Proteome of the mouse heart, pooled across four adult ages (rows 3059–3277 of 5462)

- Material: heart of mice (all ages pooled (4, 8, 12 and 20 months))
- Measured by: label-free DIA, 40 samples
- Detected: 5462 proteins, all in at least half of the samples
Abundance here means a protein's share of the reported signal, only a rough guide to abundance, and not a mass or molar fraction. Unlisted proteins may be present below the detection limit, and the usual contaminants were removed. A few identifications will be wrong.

3059. Protein DDI1 homolog 2 (Ddi2) [A2ADY9]	7.8 ppm
3060. 1-phosphatidylinositol 4,5-bisphosphate phosphodiesterase eta-1 (Plch1) [Q4KWH5]	7.8 ppm
3061. Immunoglobulin heavy variable V9-3 (Ighv9-3) [A0A0B4J1J5]	7.8 ppm
3062. RNA-binding protein 14 (Rbm14) [Q8C2Q3]	7.8 ppm
3063. IgG receptor FcRn large subunit p51 (Fcgrt) [Q61559]	7.8 ppm
3064. Small ribosomal subunit protein mS33 (Mrps33) [Q9D2R8]	7.8 ppm
3065. Carnosine N-methyltransferase (Carnmt1) [Q80UY1]	7.8 ppm
3066. Methyltransferase HEMK2 (Hemk2) [Q6SKR2]	7.8 ppm
3067. Metalloproteinase inhibitor 3 (Timp3) [P39876]	7.8 ppm
3068. Pentatricopeptide repeat-containing protein 2, mitochondrial (Ptcd2) [Q8R3K3]	7.8 ppm
3069. Endoplasmic reticulum-Golgi intermediate compartment protein 1 (Ergic1) [Q9DC16]	7.8 ppm
3070. Optineurin (Optn) [Q8K3K8]	7.8 ppm
3071. Complement component C8 gamma chain (C8g) [Q8VCG4]	7.8 ppm, seen in 39 of 40
3072. Poly(U)-binding-splicing factor PUF60 (Puf60) [Q3UEB3]	7.8 ppm
3073. Dermatopontin (Dpt) [Q9QZZ6]	7.8 ppm, seen in 38 of 40
3074. Ran-binding protein 3 (Ranbp3) [Q9CT10]	7.8 ppm
3075. Cytosolic iron-sulfur assembly component 3 (Ciao3) [Q7TMW6]	7.8 ppm
3076. Hormone-sensitive lipase (Lipe) [P54310]	7.7 ppm
3077. Serine/threonine-protein phosphatase 2A 56 kDa regulatory subunit (Ppp2r5d) [Q7TNL5]	7.7 ppm
3078. Guanidinoacetate N-methyltransferase (Gamt) [O35969]	7.7 ppm, seen in 39 of 40
3079. Importin subunit alpha-7 (Kpna6) [O35345]	7.7 ppm
3080. Acireductone dioxygenase (Adi1) [Q99JT9]	7.7 ppm
3081. WD repeat-containing protein 37 (Wdr37) [Q8CBE3]	7.7 ppm
3082. KN motif and ankyrin repeat domain-containing protein 3 (Kank3) [Q9Z1P7]	7.7 ppm
3083. RIKEN cDNA 4931406C07 gene (4931406C07Rik) [A0A1L1SSF8]	7.7 ppm
3084. Peptidyl-prolyl cis-trans isomerase E (Ppie) [Q9QZH3]	7.7 ppm
3085. Matrix Gla protein (Mgp) [P19788]	7.7 ppm, seen in 35 of 40
3086. N-acylneuraminate cytidylyltransferase (Cmas) [Q99KK2]	7.7 ppm
3087. Reticulophagy regulator 1 (Retreg1) [Q8VE91]	7.7 ppm
3088. Golgi autoantigen, golgin subfamily b, macrogolgin 1 (Golgb1) [E9PVZ8]	7.7 ppm
3089. N-alpha-acetyltransferase 15, NatA auxiliary subunit (Naa15) [Q80UM3]	7.7 ppm
3090. SH3 and multiple ankyrin repeat domains protein 1 (Shank1) [D3YZU1]	7.7 ppm
3091. StAR-related lipid transfer protein 7, mitochondrial (Stard7) [Q8R1R3]	7.7 ppm
3092. Pleckstrin homology-like domain family B member 1 (Phldb1) [Q6PDH0]	7.7 ppm
3093. Vacuolar protein sorting-associated protein 4B (Vps4b) [P46467]	7.7 ppm
3094. Charged multivesicular body protein 6 (Chmp6) [P0C0A3]	7.7 ppm
3095. Actin-related protein 3B (Actr3b) [Q641P0]	7.7 ppm
3096. Cytoplasmic phosphatidylinositol transfer protein 1 (Pitpnc1) [Q8K4R4]	7.7 ppm
3097. DnaJ homolog subfamily C member 5 (Dnajc5) [P60904]	7.7 ppm
3098. Calcium uniporter protein, mitochondrial (Mcu) [Q3UMR5]	7.7 ppm
3099. COMM domain-containing protein 8 (Commd8) [Q9CZG3]	7.6 ppm, seen in 39 of 40
3100. Protein phosphatase 2, regulatory subunit B'', alpha (Ppp2r3a) [G3X9E8]	7.6 ppm
3101. Polyunsaturated fatty acid 5-lipoxygenase (Alox5) [P48999]	7.6 ppm
3102. Large ribosomal subunit protein bL20m (Mrpl20) [Q9CQL4]	7.6 ppm
3103. Complement C5 (C5) [P06684]	7.6 ppm
3104. Guanylate-binding protein 9 (Gbp9) [Q8BTS3]	7.6 ppm
3105. SUMO-activating enzyme subunit 1 (Sae1) [Q9R1T2]	7.6 ppm
3106. Immunoglobulin heavy variable 5-17 (Ighv5-17) [A0A075B5R1]	7.6 ppm
3107. Transmembrane protein 88 (Tmem88) [Q9D0N8]	7.6 ppm
3108. Carbonyl reductase [NADPH] 3 (Cbr3) [Q8K354]	7.6 ppm
3109. Nuclease EXOG, mitochondrial (Exog) [Q8C163]	7.6 ppm
3110. Large ribosomal subunit protein uL14m (Mrpl14) [Q9D1I6]	7.6 ppm
3111. Cold-inducible RNA-binding protein (Cirbp) [P60824]	7.6 ppm
3112. 3-alpha-hydroxysteroid dehydrogenase type 1 (Akr1c14) [Q91WT7]	7.5 ppm
3113. Serine protease inhibitor A3M (Serpina3m) [Q03734]	7.5 ppm
3114. Protein EFR3 homolog A (Efr3a) [Q8BG67]	7.5 ppm
3115. Coatomer subunit gamma-2 (Copg2) [Q9QXK3]	7.5 ppm
3116. Sorting nexin-9 (Snx9) [Q91VH2]	7.5 ppm
3117. Leucine-rich repeat flightless-interacting protein 2 (Lrrfip2) [Q91WK0]	7.5 ppm
3118. Alpha-protein kinase 3 (Alpk3) [Q924C5]	7.5 ppm
3119. Nuclear factor 1 A-type (Nfia) [Q02780]	7.5 ppm
3120. 2-hydroxyacyl-CoA lyase 1 (Hacl1) [Q9QXE0]	7.5 ppm
3121. Mineralization regulator ANKH (Ankh) [Q9JHZ2]	7.5 ppm
3122. 7-methylguanosine phosphate-specific 5'-nucleotidase (Nt5c3b) [Q3UFY7]	7.5 ppm
3123. Diphosphoinositol polyphosphate phosphohydrolase 2 (Nudt4) [Q8R2U6]	7.5 ppm
3124. ADP-sugar pyrophosphatase (Nudt5) [Q9JKX6]	7.5 ppm
3125. Alpha-ketoglutarate-dependent dioxygenase alkB homolog 3 (Alkbh3) [Q8K1E6]	7.5 ppm
3126. Peptidyl-prolyl cis-trans isomerase FKBP7 (Fkbp7) [O54998]	7.5 ppm
3127. Protein tyrosine phosphatase type IVA 2 (Ptp4a2) [O70274]	7.5 ppm
3128. Quinone oxidoreductase-like protein 1 (Cryzl1) [Q921W4]	7.5 ppm
3129. Mitochondrial glutathione transporter SLC25A40 (Slc25a40) [Q8BGP6]	7.5 ppm
3130. Phosphoribosyl pyrophosphate synthase-associated protein 2 (Prpsap2) [Q8R574]	7.5 ppm
3131. DENN domain-containing protein 4C (Dennd4c) [A6H8H2]	7.5 ppm
3132. BLOC-1-related complex subunit 5 (Borcs5) [Q9D920]	7.5 ppm
3133. Enhancer of mRNA-decapping protein 4 (Edc4) [Q3UJB9]	7.5 ppm
3134. Immunoglobulin kappa variable 4-53 (Igkv4-53) [A0A075B677]	7.5 ppm, seen in 33 of 40
3135. Nesprin-2 (Syne2) [Q6ZWQ0]	7.5 ppm
3136. Galectin-related protein (Lgalsl) [Q8VED9]	7.5 ppm
3137. Ubiquitin domain-containing protein UBFD1 (Ubfd1) [Q78JW9]	7.5 ppm
3138. Semaphorin-6D (Sema6d) [Q76KF0]	7.4 ppm, seen in 39 of 40
3139. Leucine-rich repeat-containing protein 20 (Lrrc20) [Q8CI70]	7.4 ppm
3140. N-alpha-acetyltransferase 10 (Naa10) [Q9QY36]	7.4 ppm
3141. Phosphatidate cytidylyltransferase, mitochondrial (Tamm41) [Q3TUH1]	7.4 ppm
3142. 5-aminolevulinate synthase, non-specific, mitochondrial (Alas1) [Q8VC19]	7.4 ppm
3143. Ubiquitin-like protein ISG15 (Isg15) [Q64339]	7.4 ppm
3144. Spartin (Spart) [Q8R1X6]	7.4 ppm
3145. RNA-binding motif, single-stranded-interacting protein 1 (Rbms1) [Q91W59]	7.4 ppm, seen in 36 of 40
3146. Nestin (Nes) [Q6P5H2]	7.4 ppm
3147. 3',5'-cyclic-AMP phosphodiesterase 4A (Pde4a) [O89084]	7.4 ppm
3148. Inositol polyphosphate 1-phosphatase (Inpp1) [P49442]	7.4 ppm
3149. Immunoglobulin heavy variable 1-26 (Ighv1-26) [A0A075B5V0]	7.4 ppm
3150. DnaJ homolog subfamily C member 3 (Dnajc3) [Q91YW3]	7.4 ppm
3151. Very-long-chain (3R)-3-hydroxyacyl-CoA dehydratase 2 (Hacd2) [Q9D3B1]	7.4 ppm, seen in 38 of 40
3152. Sorting nexin-27 (Snx27) [Q3UHD6]	7.4 ppm
3153. Spermidine synthase (Srm) [Q64674]	7.4 ppm
3154. Junctional adhesion molecule B (Jam2) [Q9JI59]	7.4 ppm
3155. BAG family molecular chaperone regulator 1 (Bag1) [Q60739]	7.4 ppm
3156. PC4 and SFRS1-interacting protein (Psip1) [Q99JF8]	7.4 ppm
3157. Microsomal triglyceride transfer protein large subunit (Mttp) [O08601]	7.4 ppm
3158. Asparaginyl-tRNA synthetase (Nars2) [Q8BGV0]	7.3 ppm
3159. Small ribosomal subunit protein bS21m (Mrps21) [P58059]	7.3 ppm
3160. Synaptotagmin-1 (Syt1) [P46096]	7.3 ppm
3161. Large ribosomal subunit protein bL35m (Mrpl35) [Q9CQL6]	7.3 ppm, seen in 37 of 40
3162. Translocon-associated protein subunit gamma (Ssr3) [Q9DCF9]	7.3 ppm, seen in 39 of 40
3163. Syntaxin-17 (Stx17) [Q9D0I4]	7.3 ppm
3164. Eukaryotic translation initiation factor 2B, subunit 3 (Eif2b3) [B1AUN2]	7.3 ppm
3165. Ubiquitin carboxyl-terminal hydrolase 7 (Usp7) [Q6A4J8]	7.3 ppm
3166. Retinol dehydrogenase 12 (Rdh12) [Q8BYK4]	7.3 ppm, seen in 23 of 40
3167. Synapsin-2 (Syn2) [Q64332]	7.3 ppm
3168. Very-long-chain 3-oxoacyl-CoA reductase (Hsd17b12) [O70503]	7.3 ppm
3169. RNA-binding protein Raly (Raly) [Q64012]	7.3 ppm
3170. LIM domain-containing protein 1 (Limd1) [Q9QXD8]	7.3 ppm
3171. EPM2A-interacting protein 1 (Epm2aip1) [Q8VEH5]	7.3 ppm
3172. Tryptophan--tRNA ligase, mitochondrial (Wars2) [Q9CYK1]	7.3 ppm
3173. Phospholipase A and acyltransferase 3 (Plaat3) [Q8R3U1]	7.3 ppm
3174. PRELI domain-containing protein 2 (Prelid2) [Q0VBB0]	7.3 ppm
3175. Protein odr-4 homolog (Odr4) [Q4PJX1]	7.2 ppm
3176. Mothers against decapentaplegic homolog 2 (Smad2) [Q62432]	7.2 ppm
3177. Programmed cell death protein 4 (Pdcd4) [Q61823]	7.2 ppm, seen in 37 of 40
3178. Probable cytosolic iron-sulfur protein assembly protein CIAO1 (Ciao1) [Q99KN2]	7.2 ppm
3179. Interferon-inducible GTPase 1 (Iigp1) [Q9QZ85]	7.2 ppm
3180. Solute carrier family 35 member F6 (Slc35f6) [Q8VE96]	7.2 ppm
3181. Chromatin target of PRMT1 protein (Chtop) [Q9CY57]	7.2 ppm
3182. Luc7-like protein 3 (Luc7l3) [Q5SUF2]	7.2 ppm
3183. PITH domain-containing protein 1 (Pithd1) [Q8BWR2]	7.2 ppm
3184. Geranylgeranyl pyrophosphate synthase (Ggps1) [Q9WTN0]	7.2 ppm
3185. NudC domain-containing protein 2 (Nudcd2) [Q9CQ48]	7.2 ppm
3186. Ribulose-phosphate 3-epimerase (Rpe) [Q8VEE0]	7.2 ppm
3187. Glutathione hydrolase 5 proenzyme (Ggt5) [Q9Z2A9]	7.2 ppm
3188. Fibromodulin (Fmod) [P50608]	7.2 ppm, seen in 37 of 40
3189. Voltage-dependent L-type calcium channel subunit alpha-1S (Cacna1s) [Q02789]	7.2 ppm
3190. FACT complex subunit SSRP1 (Ssrp1) [Q08943]	7.2 ppm
3191. Carboxypeptidase E (Cpe) [Q00493]	7.1 ppm
3192. Golgin subfamily A member 3 (Golga3) [P55937]	7.1 ppm
3193. Extracellular matrix protein 1 (Ecm1) [Q61508]	7.1 ppm
3194. Immunoglobulin kappa variable 4-55 (Igkv4-55) [A0A0B4J1I9]	7.1 ppm
3195. Glycerophosphodiester phosphodiesterase 1 (Gde1) [Q9JL56]	7.1 ppm
3196. Peroxisomal membrane protein 11B (Pex11b) [Q9Z210]	7.1 ppm
3197. Proliferating cell nuclear antigen (Pcna) [P17918]	7.1 ppm
3198. Serine and arginine-rich-splicing factor 11 (Srsf11) [E9Q6E5]	7.1 ppm
3199. Protein mono-ADP-ribosyltransferase PARP3 (Parp3) [Q3ULW8]	7.1 ppm
3200. Glucose-fructose oxidoreductase domain-containing protein 1 (Gfod1) [Q3UHD2]	7.1 ppm, seen in 39 of 40
3201. DNA topoisomerase 1 (Top1) [Q04750]	7.1 ppm
3202. Transmembrane protein 135 (Tmem135) [Q9CYV5]	7 ppm
3203. Ribosomal protein S6 kinase alpha-3 (Rps6ka3) [P18654]	7 ppm
3204. GDP-fucose protein O-fucosyltransferase 1 (Pofut1) [Q91ZW2]	7 ppm
3205. Proteasome subunit beta (Psmb9) [A0A0R4J256]	7 ppm
3206. CD44 antigen (Cd44) [P15379]	7 ppm
3207. U2 small nuclear ribonucleoprotein B'' (Snrpb2) [Q9CQI7]	7 ppm
3208. Translation initiation factor eIF2B subunit epsilon (Eif2b5) [Q8CHW4]	7 ppm
3209. Serine/threonine-protein phosphatase 6 regulatory subunit 1 (Ppp6r1) [Q7TSI3]	7 ppm
3210. Myosin-10 (Myh10) [Q61879]	7 ppm
3211. Endophilin-A2 (Sh3gl1) [Q62419]	7 ppm
3212. Pyroglutamyl-peptidase 1 (Pgpep1) [Q9ESW8]	7 ppm
3213. Calcium-independent phospholipase A2-gamma (Pnpla8) [Q8K1N1]	7 ppm
3214. Transcription factor GATA-4 (Gata4) [Q08369]	7 ppm
3215. Calpain-7 (Capn7) [Q9R1S8]	7 ppm
3216. Sorting nexin-6 (Snx6) [Q6P8X1]	7 ppm
3217. Type 1 phosphatidylinositol 4,5-bisphosphate 4-phosphatase (Pip4p1) [Q3TWL2]	6.9 ppm
3218. RILP-like protein 1 (Rilpl1) [Q9JJC6]	6.9 ppm
3219. Septin-10 (Septin10) [Q8C650]	6.9 ppm
3220. Protein farnesyltransferase subunit beta (Fntb) [Q8K2I1]	6.9 ppm
3221. ATP-dependent translocase ABCB1 (Abcb1a) [P21447]	6.9 ppm
3222. Translin-associated protein X (Tsnax) [Q9QZE7]	6.9 ppm
3223. Kinesin light chain 4 (Klc4) [Q9DBS5]	6.9 ppm
3224. B-cell receptor-associated protein 29 (Bcap29) [Q61334]	6.9 ppm
3225. Gamma-glutamylaminecyclotransferase (Ggact) [Q923B0]	6.9 ppm
3226. Multiple inositol polyphosphate phosphatase 1 (Minpp1) [Q9Z2L6]	6.9 ppm
3227. DNA fragmentation factor subunit alpha (Dffa) [O54786]	6.9 ppm
3228. Glycosylated lysosomal membrane protein (Glmp) [Q9JHJ3]	6.9 ppm
3229. Eukaryotic translation initiation factor 4E type 3 (Eif4e3) [Q9DBB5]	6.9 ppm
3230. F-box only protein 6 (Fbxo6) [Q9QZN4]	6.9 ppm
3231. AN1-type zinc finger protein 6 (Zfand6) [Q9DCH6]	6.9 ppm
3232. Alpha-synuclein (Snca) [O55042]	6.9 ppm, seen in 39 of 40
3233. Brefeldin A-inhibited guanine nucleotide-exchange protein 2 (Arfgef2) [A2A5R2]	6.9 ppm
3234. ATP-dependent RNA helicase DDX39A (Ddx39a) [Q8VDW0]	6.9 ppm
3235. Thioredoxin domain-containing protein 9 (Txndc9) [Q9CQ79]	6.9 ppm
3236. Carbamoyl-phosphate synthase [ammonia], mitochondrial (Cps1) [Q8C196]	6.9 ppm, seen in 32 of 40
3237. Importin-4 (Ipo4) [Q8VI75]	6.9 ppm
3238. Cathepsin S (Ctss) [O70370]	6.9 ppm
3239. A-kinase anchor protein 8 (Akap8) [Q9DBR0]	6.8 ppm
3240. Sodium channel protein type 7 subunit alpha (Scn7a) [B1AYL1]	6.8 ppm
3241. Biogenesis of lysosome-related organelles complex 1 subunit 1 (Bloc1s1) [O55102]	6.8 ppm
3242. Protein BRICK1 (Brk1) [Q91VR8]	6.8 ppm
3243. Rab3 GTPase-activating protein catalytic subunit (Rab3gap1) [Q80UJ7]	6.8 ppm
3244. DnaJ homolog subfamily B member 2 (Dnajb2) [Q9QYI5]	6.8 ppm
3245. Rab-3A-interacting protein (Rab3ip) [Q68EF0]	6.8 ppm
3246. Signal transducing adapter molecule 1 (Stam) [P70297]	6.8 ppm
3247. Tether containing UBX domain for GLUT4 (Aspscr1) [Q8VBT9]	6.8 ppm
3248. Paraspeckle component 1 (Pspc1) [Q8R326]	6.8 ppm
3249. Protein YIF1B (Yif1b) [Q9CX30]	6.8 ppm
3250. Sodium channel protein type 5 subunit alpha (Scn5a) [Q9JJV9]	6.8 ppm
3251. Signal recognition particle subunit SRP54 (Srp54) [P14576]	6.8 ppm
3252. Ras-related protein Rab-8B (Rab8b) [P61028]	6.8 ppm
3253. Epsin-1 (Epn1) [Q80VP1]	6.7 ppm
3254. Novel acetylcholine receptor chaperone (Tmem35a) [Q9D328]	6.7 ppm, seen in 39 of 40
3255. Guanylate-binding protein 6 (Gbp6) [A0A0G2JDV3]	6.7 ppm
3256. Serrate RNA effector molecule homolog (Srrt) [Q99MR6]	6.7 ppm
3257. Signal recognition particle subunit SRP72 (Srp72) [F8VQC1]	6.7 ppm
3258. La-related protein 1 (Larp1) [Q6ZQ58]	6.7 ppm
3259. Serine/arginine-rich splicing factor 6 (Srsf6) [Q3TWW8]	6.7 ppm
3260. Ran GTPase-activating protein 1 (Rangap1) [P46061]	6.7 ppm
3261. D-aspartate oxidase (Ddo) [Q922Z0]	6.7 ppm
3262. Small ribosomal subunit protein uS12m (Mrps12) [O35680]	6.7 ppm
3263. Structural maintenance of chromosomes protein 3 (Smc3) [Q9CW03]	6.7 ppm
3264. Ubiquitin carboxyl-terminal hydrolase MINDY-1 (Mindy1) [Q76LS9]	6.7 ppm
3265. Immunoglobulin heavy variable 7-3 (Ighv7-3) [A0A075B5R2]	6.7 ppm
3266. 5-phosphohydroxy-L-lysine phospho-lyase (Phykpl) [Q8R1K4]	6.7 ppm
3267. Nucleolar and coiled-body phosphoprotein 1 (Nolc1) [E9Q5C9]	6.7 ppm
3268. Calcium-regulated heat stable protein 1 (Carhsp1) [Q9CR86]	6.7 ppm
3269. KxDL motif-containing protein 1 (Kxd1) [Q80XH1]	6.7 ppm
3270. Laforin (Epm2a) [Q9WUA5]	6.7 ppm
3271. Transformer-2 protein homolog alpha (Tra2a) [Q6PFR5]	6.7 ppm, seen in 38 of 40
3272. Probable arginine--tRNA ligase, mitochondrial (Rars2) [Q3U186]	6.6 ppm
3273. DnaJ homolog subfamily C member 27 (Dnajc27) [Q8CFP6]	6.6 ppm, seen in 39 of 40
3274. Protein PRRC2C (Prrc2c) [Q3TLH4]	6.6 ppm
3275. Ankyrin repeat and SOCS box protein 2 (Asb2) [Q8K0L0]	6.6 ppm
3276. Death domain-containing protein CRADD (Cradd) [O88843]	6.6 ppm
3277. CD99 antigen (Cd99) [Q8VCN6]	6.6 ppm